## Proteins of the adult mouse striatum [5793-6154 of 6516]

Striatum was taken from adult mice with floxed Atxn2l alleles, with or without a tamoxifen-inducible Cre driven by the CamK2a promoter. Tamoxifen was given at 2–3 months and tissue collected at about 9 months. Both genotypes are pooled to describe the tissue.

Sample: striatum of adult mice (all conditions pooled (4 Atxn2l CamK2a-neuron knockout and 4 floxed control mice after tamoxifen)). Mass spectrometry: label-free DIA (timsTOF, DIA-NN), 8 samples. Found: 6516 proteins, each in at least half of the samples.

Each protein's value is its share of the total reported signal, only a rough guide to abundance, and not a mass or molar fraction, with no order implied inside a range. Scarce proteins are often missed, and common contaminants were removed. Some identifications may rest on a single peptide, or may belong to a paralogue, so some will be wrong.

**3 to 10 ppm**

| gene | name | organism |
| --- | --- | --- |
| AARSD1 |  |  |
| ABCA9 |  |  |
| ABCB5 |  |  |
| ABCC1 |  |  |
| ACAD10 |  |  |
| ACSS3 |  |  |
| ACTR8 |  |  |
| ACVR1B |  |  |
| ADCY6 |  |  |
| AHCTF1 |  |  |
| AHSA2P |  |  |
| AKAP6 |  |  |
| ALDH1L2 |  |  |
| ALK |  |  |
| AMOTL2 |  |  |
| ANAPC5 |  |  |
| ANO4 |  |  |
| AP3S2 |  |  |
| AP4M1 |  |  |
| AP4S1 |  |  |
| ARFGAP3 |  |  |
| ARG2 |  |  |
| ARMC9 |  |  |
| ATF2 |  |  |
| AXL |  |  |
| B9D1 |  |  |
| BBS4 |  |  |
| BBS5 |  |  |
| BCAR3 |  |  |
| BGN |  |  |
| BLTP3A |  |  |
| BMP2K |  |  |
| BTAF1 |  |  |
| C1orf122 | Chromosome 1 open reading frame 122 | Balaenoptera musculus |
| C8orf34 |  |  |
| CAMK1G |  |  |
| CAMTA1 |  |  |
| CASP6 |  |  |
| CASP9 |  |  |
| CDADC1 |  |  |
| CDH12 |  |  |
| CDH22 |  |  |
| CDH7 |  |  |
| CHAC2 |  |  |
| CHD8 |  |  |
| CLUAP1 |  |  |
| CNEP1R1 |  |  |
| CNPY4 |  |  |
| COLGALT1 |  |  |
| COMMD7 |  |  |
| CPQ |  |  |
| CRTC3 |  |  |
| CSNK1G1 |  |  |
| DAD1 |  |  |
| DCAF5 |  |  |
| DCP2 |  |  |
| DCUN1D3 |  |  |
| DDX20 |  |  |
| DDX24 |  |  |
| DENND6A |  |  |
| DHX35 |  |  |
| DHX8 |  |  |
| DNPEP |  |  |
| DPH5 |  |  |
| DRP2 |  |  |
| DTNBP1 |  |  |
| DUS2 |  |  |
| DUSP10 |  |  |
| DUSP12 |  |  |
| ECD |  |  |
| ECEL1 |  |  |
| EED |  |  |
| EHMT1 |  |  |
| EML3 |  |  |
| ERMP1 |  |  |
| EXOSC10 |  |  |
| EYA3 |  |  |
| FAM89B |  |  |
| FBXW11 |  |  |
| FBXW5 |  |  |
| FDFT1 |  |  |
| FEZ2 |  |  |
| FGD2 |  |  |
| FGD6 |  |  |
| FNIP1 |  |  |
| FOXG1 |  |  |
| FRS2 |  |  |
| GAN |  |  |
| GARRE1 |  |  |
| GATAD2A |  |  |
| GLYCTK |  |  |
| GMEB2 |  |  |
| GOLIM4 |  |  |
| GPAT3 |  |  |
| GPX7 |  |  |
| GRN |  |  |
| GTF2E1 |  |  |
| GUSB |  |  |
| HEATR6 |  |  |
| HELZ |  |  |
| HERPUD2 |  |  |
| HHATL |  |  |
| ID4 |  |  |
| IFT122 |  |  |
| IFT20 |  |  |
| IGHV1-45 |  |  |
| IMP3 |  |  |
| ING1 |  |  |
| INPP5D |  |  |
| INTS4 |  |  |
| IPO13 |  |  |
| ITGA3 |  |  |
| ITIH1 |  |  |
| KATNA1 |  |  |
| KBTBD4 |  |  |
| KCNC4 |  |  |
| KCNIP1 |  |  |
| KDM2A |  |  |
| KDM3B |  |  |
| KDM5C |  |  |
| KHDC4 |  |  |
| KIAA1522 | KIAA1522 | Felis catus |
| KICS2 |  |  |
| KIRREL1 |  |  |
| KIT |  |  |
| KLHL9 |  |  |
| LANCL3 |  |  |
| LMO4 |  |  |
| LMTK2 |  |  |
| LONRF2 |  |  |
| LRATD1 |  |  |
| LSG1 |  |  |
| M6PR |  |  |
| MAGED1 |  |  |
| MAN1A1 |  |  |
| MAP3K9 |  |  |
| MAST4 |  |  |
| MAU2 |  |  |
| MED10 |  |  |
| MED16 |  |  |
| MEF2C |  |  |
| MFHAS1 |  |  |
| MGP |  |  |
| MID1 |  |  |
| MINPP1 |  |  |
| MNAT1 |  |  |
| MON1A |  |  |
| MPHOSPH8 |  |  |
| MRPL46 |  |  |
| MRPS10 |  |  |
| MVK |  |  |
| MYT1L |  |  |
| NAGK |  |  |
| NALCN |  |  |
| NEU1 |  |  |
| NGFR |  |  |
| NME7 |  |  |
| NR3C1 |  |  |
| NSA2 |  |  |
| NT5C3B |  |  |
| NUBP1 |  |  |
| NUDT16L1 |  |  |
| NUP88 |  |  |
| NXN |  |  |
| NXT2 |  |  |
| ODAD4 |  |  |
| OTUD5 |  |  |
| PALMD |  |  |
| PAN3 |  |  |
| PAPOLA |  |  |
| PAXIP1 |  |  |
| PCID2 |  |  |
| PDE9A |  |  |
| PDF |  |  |
| PDZD2 |  |  |
| PEX1 |  |  |
| PEX3 |  |  |
| PGAP4 |  |  |
| PHF20L1 |  |  |
| PHF3 |  |  |
| PHKG1 |  |  |
| PHKG2 |  |  |
| PID1 |  |  |
| PIK3C2B |  |  |
| PLEK |  |  |
| PLEKHM3 |  |  |
| PNPLA7 |  |  |
| POLR3A |  |  |
| POLR3E |  |  |
| POMGNT1 |  |  |
| POU3F1 |  |  |
| POU3F3 |  |  |
| PRR12 |  |  |
| PRR36 |  |  |
| PSMB8 |  |  |
| PTPRO |  |  |
| PUS7L |  |  |
| RAD50 |  |  |
| RAI1 |  |  |
| RAPGEF6 |  |  |
| RBM7 |  |  |
| RBPJ |  |  |
| RCOR1 |  |  |
| RDH10 |  |  |
| RELN |  |  |
| RFC1 |  |  |
| RFC4 |  |  |
| RFESD |  |  |
| RGL1 |  |  |
| RHOBTB2 |  |  |
| RINT1 |  |  |
| RIOK3 |  |  |
| RIT1 |  |  |
| RNF41 |  |  |
| RSBN1 |  |  |
| RTN4R |  |  |
| RYBP |  |  |
| SAMD4A |  |  |
| SCRIB |  |  |
| SCUBE1 |  |  |
| SDF2L1 |  |  |
| SENP8 |  |  |
| SERF2 |  |  |
| SHH |  |  |
| SHMT1 |  |  |
| SIRT4 |  |  |
| SLC23A2 |  |  |
| SLC36A1 |  |  |
| SLC5A7 |  |  |
| SLC7A8 |  |  |
| SLC9A8 |  |  |
| SLIT3 |  |  |
| SMC6 |  |  |
| SMG5 |  |  |
| SMOX |  |  |
| SNN |  |  |
| SPATA2L |  |  |
| SPATA5 |  |  |
| SPCS3 |  |  |
| SPHK2 |  |  |
| SPIRE2 |  |  |
| ST3GAL4 |  |  |
| STARD3 |  |  |
| STK16 |  |  |
| SUN1 |  |  |
| SYF2 |  |  |
| SYK |  |  |
| TAF10 |  |  |
| TAF8 |  |  |
| TBC1D25 |  |  |
| TBRG4 |  |  |
| TDG |  |  |
| TERF2 |  |  |
| TESK1 |  |  |
| THAP11 |  |  |
| TIMM17B |  |  |
| TMEM151A | Transmembrane protein 151A | Capra hircus |
| TNRC6C |  |  |
| TNS2 |  |  |
| TOR1AIP1 |  |  |
| TPP1 |  |  |
| TPRKB |  |  |
| TRIM37 |  |  |
| TRIM56 |  |  |
| TSNAX |  |  |
| TSR1 |  |  |
| TTC39B |  |  |
| TUT4 |  |  |
| TXNL4B |  |  |
| UBE2W |  |  |
| UEVLD |  |  |
| USP16 |  |  |
| USP45 |  |  |
| USP6NL |  |  |
| UTP4 |  |  |
| VWC2 |  |  |
| WDR81 |  |  |
| WSCD1 |  |  |
| XIAP |  |  |
| XKR7 |  |  |
| XRCC4 |  |  |
| ZBTB16 |  |  |
| ZBTB8OS |  |  |
| ZCCHC8 |  |  |
| ZCRB1 |  |  |
| ZFAND5 |  |  |
| ZFP37 |  |  |
| ZIC2 |  |  |
| ZKSCAN1 |  |  |
| ZNF532 |  |  |
| ZNF598 |  |  |
| ZNF771 |  |  |
| ZNF787 |  |  |

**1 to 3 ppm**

| symbol | protein name |
| --- | --- |
| AATF |  |
| ABCA3 |  |
| ANKRD27 |  |
| ARHGEF40 |  |
| ASB13 |  |
| ASCC2 |  |
| ATP6V0A2 |  |
| BRD1 |  |
| BTBD1 |  |
| C1orf216 | Chromosome 1 open reading frame 216 |
| C3orf18 |  |
| CDK12 |  |
| CHST1 |  |
| CHUK |  |
| COG6 |  |
| CRY2 |  |
| CSNK1G2 |  |
| DACT3 |  |
| DDC |  |
| DENND4A |  |
| DHX40 |  |
| EMSY |  |
| ENOX1 |  |
| EP300 |  |
| EXOSC4 |  |
| FBXL18 |  |
| FBXO21 |  |
| GSG1L |  |
| HCFC2 |  |
| HS6ST1 |  |
| ING3 |  |
| ISG20L2 |  |
| JPH4 |  |
| KCNH3 |  |
| KCNJ2 |  |
| KCTD3 |  |
| KCTD5 |  |
| KLF13 |  |
| KLHDC8B |  |
| MED25 |  |
| MEX3C |  |
| MTMR14 |  |
| MYOF |  |
| NDUFAF5 |  |
| NFATC1 |  |
| NFKB2 |  |
| NOL10 |  |
| PARD6A |  |
| PHYHD1 |  |
| PLOD1 |  |
| PPP4R1 |  |
| PRR14 |  |
| RAP1B |  |
| RAPGEF3 |  |
| RBM12B |  |
| SENP7 |  |
| SFSWAP |  |
| SHPRH |  |
| SMARCAD1 |  |
| SRA1 |  |
| SRBD1 |  |
| STARD13 |  |
| SUFU |  |
| TAB3 |  |
| TMEM94 |  |
| TOX |  |
| TRHDE |  |
| TRIM44 |  |
| UBE2F |  |